# CTP synthase 2 (CTPS2) in Homo sapiens (entries 1 to 210 of 631)

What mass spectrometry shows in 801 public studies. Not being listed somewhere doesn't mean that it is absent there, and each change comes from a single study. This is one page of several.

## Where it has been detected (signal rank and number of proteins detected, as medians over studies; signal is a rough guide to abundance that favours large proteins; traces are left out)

stem cell-derived cerebral organoids — rank 460 of 5600 (1 study)
blood — rank 420 of 3400 (1 study)
BT-474 cells — rank 600 of 5800 (4 studies, 230 to 1200)
SEM cells — rank 720 of 8100 (1 study)
telencephalic organoids — rank 660 of 5900 (1 study)
MCF7 and T47D cells — rank 760 of 7400 (1 study)
choroid plexus organoids — rank 720 of 6300 (1 study)
iPSC-derived neuronal cells — rank 820 of 7600 (1 study)
iPS cells — rank 540 of 3400 (5 studies, 420 to 1200)
midbrain organoids — rank 770 of 6300 (1 study)
double-positive cells — rank 820 of 5800 (1 study)
cortical organoids — rank 770 of 4900 (4 studies, 480 to 1400)
iPSC-derived retinal pigment epithelium — rank 960 of 7600 (1 study)
stem cell-derived cardiomyocyte aggregates — rank 710 of 4000 (1 study)
COR-L24 cells — rank 1000 of 8500 (1 study)
cerebral organoids — rank 890 of 6100 (7 studies, 420 to 1800)
RC-K8 cells — rank 1000 of 7800 (1 study)
GSC456 glioblastoma stem cells — rank 1000 of 7000 (1 study)
iPSC-derived cardiomyocyte differentiation culture — rank 820 of 4400 (1 study)
NCI-H660 cells — rank 1300 of 9500 (1 study)
induced pluripotent stem cells — rank 1100 of 7300 (17 studies, middle half 960 to 1900)
neurons — rank 1000 of 5800 (1 study)
pancreatic stellate cells — rank 870 of 4200 (1 study)
H9 embryonic stem cells — rank 900 of 4600 (1 study)
colorectal cancer organoids — rank 1100 of 6300 (2 studies, 780 to 1300)
iPSC-derived dopaminergic neurons — rank 1300 of 8800 (1 study)
Hep3B2.1-7 cells — rank 1100 of 6600 (1 study)
lentoid bodies — rank 1300 of 8700 (1 study)
embryonic stem cells — rank 1200 of 7200 (5 studies, 940 to 1600)
NT2-D1 cells — rank 980 of 4800 (1 study)
patient-derived tumoroids — rank 1200 of 6600 (1 study)
retinal pigment epithelium — rank 1200 of 7100 (1 study)
neural progenitor cells — rank 1200 of 6500 (4 studies, 740 to 2200)
cervical squamous cell carcinoma cells — rank 1200 of 6300 (1 study)
D283 Med cells — rank 1500 of 9600 (1 study)
brain organoids (Homo sapiens with Oropouche virus) — rank 1100 of 5200 (1 study)
iPSC-derived neural cells — rank 1400 of 8300 (1 study)
MCF7-TR cells — rank 860 of 3100 (1 study)
mammary xenograft tumor (Homo sapiens with Mus musculus) — rank 1400 of 8100 (1 study)
SNU-423 cells — rank 1300 of 6600 (1 study)
Panc-1 cells — rank 1200 of 5900 (3 studies, 1100 to 2700)
NT2 cells — rank 1200 of 6100 (2 studies, 990 to 1500)
iPSC-derived podocytes — rank 930 of 3400 (1 study)
NB1 cells — rank 1500 of 8300 (2 studies, 1400 to 1600)
iPSC-derived midbrain progenitor cells — rank 1300 of 6700 (1 study)
T47D cells — rank 1100 of 4300 (8 studies, middle half 910 to 1300)
intestinal organoid monolayers (Homo sapiens with microbial community) — rank 1300 of 6300 (1 study)
1321N1 cells — rank 1700 of 11000 (1 study)
prostate tumor orthograft (Homo sapiens with Mus musculus) — rank 940 of 3000 (1 study)
ovarian clear cell carcinoma cells — rank 1400 of 6100 (1 study)
LS180 cells — rank 1800 of 11000 (1 study)
LNCaP cells — rank 1400 of 6100 (6 studies, 860 to 1900)
trophectoderm-like cells — rank 1700 of 8600 (1 study)
SW480 and SW620 cells — rank 1100 of 3700 (1 study)
teratoma — rank 1100 of 3400 (1 study)
neural stem cells — rank 1700 of 8400 (2 studies, 1100 to 2200)
SCaBER cells — rank 1400 of 5400 (1 study)
pancreatic duct-like organoids — rank 1400 of 5200 (2 studies, 1200 to 1500)
umbilical vein endothelial cells — rank 1500 of 5900 (3 studies, 1400 to 3400)
KCNR cells — rank 1800 of 8700 (1 study)
JHOC-5 cells — rank 1600 of 6900 (2 studies, 1500 to 1700)
OV81.2 cells — rank 1700 of 7200 (1 study)
IGROV1 cells — rank 1400 of 5200 (1 study)
SU-DIPGXIII cells — rank 1000 of 2600 (1 study)
iPSC-derived midbrain dopaminergic neurons — rank 1700 of 6800 (2 studies, 1600 to 1800)
C-33 A cells — rank 750 of 1400 (1 study)
low-grade serous ovarian cancer cells — rank 1200 of 3400 (1 study)
PSN1 cells — rank 1900 of 8900 (1 study)
HAP1 cells — rank 1700 of 7100 (10 studies, middle half 1500 to 1900)
A549 cells (Homo sapiens with Simian adenovirus Y25 with Severe acute respiratory syndrome coronavirus 2) — rank 1700 of 6400 (1 study)
Mast97 cells — rank 2000 of 8700 (1 study)
intervertebral disc — rank 780 of 1400 (1 study)
SW1463 cells — rank 2000 of 8600 (1 study)
LNCaP AI cells — rank 1700 of 6700 (1 study)
white matter — rank 1500 of 5200 (2 studies, 1100 to 2000)
LS1034 cells — rank 1900 of 7900 (1 study)
SNU-C5 cells (Homo sapiens with Escherichia coli) — rank 2000 of 9100 (1 study)
SW620 cells — rank 1700 of 6500 (5 studies, 940 to 1800)
MAST109 cells — rank 2000 of 8700 (1 study)
MKL-1 cells (Homo sapiens with Merkel cell polyomavirus) — rank 1400 of 3900 (1 study)
HFFF-TERT fibroblasts (Homo sapiens with Human betaherpesvirus 5) — rank 1900 of 7800 (1 study)
neuroepithelial stem cells — rank 1200 of 3200 (1 study)
ovarian carcinoma — rank 1500 of 4400 (1 study)
Huh7 cells (Homo sapiens with MERS coronavirus) — rank 1800 of 6900 (1 study)
SH-SY5Y cells — rank 1900 of 7500 (12 studies, middle half 1700 to 2100)
SNU-C5 cells — rank 2000 of 8000 (1 study)
hESC-derived organoids — rank 1900 of 7200 (1 study)
OCI-Ly1 cells — rank 2000 of 7900 (1 study)
liver metastasis — rank 1900 of 7000 (1 study)
differentiated neurons — rank 1300 of 3200 (1 study)
H1792 cells — rank 1200 of 2900 (1 study)
ES-2 cells — rank 1600 of 4800 (1 study)
dermal microvascular endothelial cells — rank 1800 of 6700 (2 studies, 900 to 2800)
colorectal tumor — rank 1800 of 6100 (3 studies, 1700 to 2400)
C-28/I2 cells — rank 1400 of 3800 (1 study)
NCI-H1568 cells — rank 1900 of 7200 (1 study)
HCCLM3 cells — rank 1700 of 5800 (1 study)
H441 cells — rank 2000 of 7700 (2 studies, 1900 to 2100)
HFFF-TERT fibroblasts (Homo sapiens with human cytomegalovirus) — rank 1700 of 5800 (1 study)
SW480 cells — rank 2000 of 7400 (6 studies, 1400 to 3300)
Huh7 cells (Homo sapiens with SARS coronavirus) — rank 1900 of 6500 (1 study)
ovarian tumor — rank 2000 of 7300 (3 studies, 1800 to 2800)
platelets — rank 1400 of 3500 (5 studies, 1100 to 1400)
DLD-1 cells — rank 2100 of 7800 (4 studies, 1500 to 2800)
induced neurons — rank 1800 of 5900 (5 studies, 1000 to 1900)
iPSC-derived neural stem cells — rank 920 of 1500 (1 study)
OVSAHO cells — rank 1700 of 5000 (1 study)
SK-MEL-28 cells — rank 2500 of 11000 (1 study)
iPSC-derived cardiac cells — rank 2000 of 6800 (1 study)
hippocampal graft (Homo sapiens with Mus musculus) — rank 2100 of 7600 (1 study)
iPSC-derived myoblasts — rank 1800 of 5700 (1 study)
skeletal muscle — rank 1700 of 4900 (2 studies, 1200 to 2200)
iPSC-derived neurons — rank 2000 of 6800 (6 studies, 1400 to 2700)
VL-17A cells — rank 1900 of 6100 (1 study)
LM3 cells — rank 1800 of 5300 (1 study)
tear fluid — rank 1400 of 3100 (3 studies, 570 to 1600)
TEX cells — rank 2000 of 6800 (1 study)
pluripotent stem cell-derived neurons — rank 1600 of 4100 (1 study)
MCF10A cells — rank 2100 of 7400 (3 studies, 1600 to 2900)
HFFF2 cells (Homo sapiens with Human betaherpesvirus 5) — rank 2100 of 6800 (1 study)
CD34+ hematopoietic stem/progenitor cells — rank 2100 of 7000 (1 study)
BT-549 cells — rank 2100 of 7000 (3 studies, 1600 to 3100)
breast tumor — rank 1600 of 4400 (6 studies, 1000 to 2900)
MCF-7 cells — rank 1700 of 4600 (30 studies, middle half 1300 to 2300)
brainstem organoids — rank 1400 of 3000 (1 study)
MDA-MB-415 cells — rank 1600 of 4000 (1 study)
iPSC-derived endothelial cells — rank 2100 of 6700 (1 study)
patient-derived glioblastoma cells — rank 1600 of 4100 (1 study)
placenta barrier model — rank 2100 of 7000 (1 study)
BE(2)-C cells — rank 2200 of 7400 (1 study)
colon mucosa — rank 1800 of 4900 (1 study)
iPSC-derived astrocytes — rank 2100 of 6800 (4 studies, 1800 to 3700)
iPSC-derived neural stem cells (Homo sapiens with Zika virus) — rank 990 of 1500 (1 study)
MKN cells — rank 1200 of 2200 (1 study)
VCaP cells — rank 2000 of 6300 (2 studies, 1800 to 2200)
chronic lymphocytic leukemia cells — rank 1600 of 3800 (3 studies, 970 to 2200)
cardiac microtissue — rank 1500 of 3300 (1 study)
pluripotent stem cells — rank 1900 of 5600 (1 study)
Calu-3 cells (Homo sapiens with Severe acute respiratory syndrome coronavirus 2) — rank 2200 of 7400 (4 studies, 2000 to 3800)
Flp-In T-REx 293 cells — rank 2400 of 8300 (1 study)
mammary epithelial and breast cancer cell lines — rank 1700 of 4300 (1 study)
HEK293 cells — rank 2200 of 7000 (33 studies, middle half 1500 to 2800)
THP-1 macrophages (Homo sapiens with Vaccinia virus) — rank 2200 of 7200 (1 study)
embryoid bodies — rank 2200 of 7200 (1 study)
MV4-11 cells — rank 2300 of 7400 (3 studies, 1900 to 3300)
ventricular zone — rank 1300 of 2600 (1 study)
Jurkat cells — rank 2200 of 7200 (4 studies, 420 to 5200)
SK-N-BE(2) cells — rank 2100 of 6600 (2 studies, 1900 to 2400)
stem cell-derived islets — rank 1800 of 4700 (1 study)
medulloblastoma — rank 2300 of 7700 (2 studies, 1800 to 2800)
iPSC-derived cortical neurons — rank 2000 of 5500 (2 studies, 1400 to 2500)
mural thrombus — rank 1100 of 1700 (1 study)
iPSC-derived astrocytes (Homo sapiens with JC polyomavirus) — rank 2300 of 7600 (1 study)
mobilized peripheral blood CD34+ cells — rank 2400 of 8300 (1 study)
HepG2 cells — rank 2200 of 6700 (17 studies, middle half 1900 to 2800)
ABC-1 cells — rank 1500 of 3300 (1 study)
skin fibroblasts — rank 2000 of 5700 (3 studies, 1400 to 2800)
breast — rank 1700 of 4200 (2 studies, 1200 to 2300)
NCI-H292 cells — rank 1200 of 2000 (1 study)
Huh7 cells — rank 2300 of 7500 (8 studies, middle half 1900 to 3800)
MDA-MB-231-LM2 cells — rank 2000 of 5600 (1 study)
BT-20 cells — rank 2100 of 6000 (2 studies, 1700 to 2500)
K562 cells — rank 2100 of 6200 (20 studies, middle half 1500 to 2500)
cholangiocytes — rank 2300 of 7500 (1 study)
Ewing sarcoma xenograft tumors (Homo sapiens with Mus musculus) — rank 2000 of 5600 (1 study)
SNU-387 cells — rank 2200 of 6300 (2 studies, 1700 to 2600)
HT-29 cells — rank 2500 of 8300 (4 studies, 1800 to 3000)
RD cells — rank 2400 of 7700 (2 studies, 1800 to 3000)
pancreas — rank 2200 of 6200 (3 studies, 1800 to 3000)
H460 cells — rank 2200 of 6500 (1 study)
medulla oblongata — rank 1500 of 2900 (1 study)
cerebral cortex — rank 1900 of 4700 (2 studies, 1500 to 2200)
soleus muscle — rank 2100 of 5800 (1 study)
A2780 cells — rank 2400 of 7300 (3 studies, 1800 to 2500)
A549 cells (Homo sapiens with Influenza A virus) — rank 2300 of 7100 (4 studies, 1900 to 3100)
prostate cancer cells — rank 2700 of 9600 (1 study)
brainstem — rank 1800 of 4000 (1 study)
HEK293T cells — rank 2100 of 5500 (37 studies, middle half 1700 to 2700)
lymphoma cell lines — rank 2600 of 9100 (1 study)
T24 cells — rank 2500 of 7700 (2 studies, 1500 to 3500)
MIA PaCa-2 cells — rank 2200 of 6100 (8 studies, middle half 1600 to 2400)
KURAMOCHI cells — rank 2000 of 5100 (1 study)
osteosarcoma cells — rank 2400 of 7100 (1 study)
glioma stem cells — rank 2600 of 8500 (2 studies, 1800 to 3400)
kidney tubular epithelial cells — rank 2700 of 9200 (1 study)
microglia — rank 2400 of 7200 (1 study)
articular chondrocytes — rank 2400 of 7200 (1 study)
A549 cells (Homo sapiens with Influenza B virus) — rank 2100 of 5300 (1 study)
HFFF2 cells — rank 2300 of 6700 (1 study)
NIH:OVCAR-3 cells — rank 2000 of 4900 (1 study)
Caco-2 cells — rank 2100 of 5200 (5 studies, 980 to 3500)
MelJuSo cells — rank 2400 of 6700 (1 study)
prostate cancer organoids — rank 2400 of 7100 (1 study)
pancreatic cancer cells — rank 2300 of 6300 (3 studies, 1100 to 2600)
NALM-6 cells — rank 2600 of 8100 (1 study)
AC16 cells — rank 2400 of 6500 (2 studies, 1800 to 2900)
Expi293F cells — rank 1700 of 3400 (1 study)
THP-1 macrophages — rank 2200 of 5500 (3 studies, 1500 to 3500)
nasal mucosa — rank 1900 of 4000 (1 study)
colon cancer cells — rank 2300 of 6100 (1 study)
iPSC-derived microglia — rank 2400 of 6700 (2 studies, 1900 to 2900)
cultured breast cell line — rank 2500 of 6900 (1 study)
intestinal epithelial cell monolayers — rank 2200 of 5500 (1 study)
pancreatic tumor — rank 2700 of 8200 (2 studies, 2100 to 3200)
luminal progenitor cells — rank 2300 of 5800 (1 study)
SK-OV-3 cells — rank 2100 of 4900 (2 studies, 1300 to 2800)
iPSC-derived cardiomyocytes — rank 2300 of 6200 (5 studies, 1000 to 3000)
glioblastoma cells — rank 2500 of 7200 (3 studies, 2000 to 2900)
HCC1937 cells — rank 1900 of 4100 (1 study)
GAMG cells — rank 2500 of 7000 (2 studies, 2300 to 2700)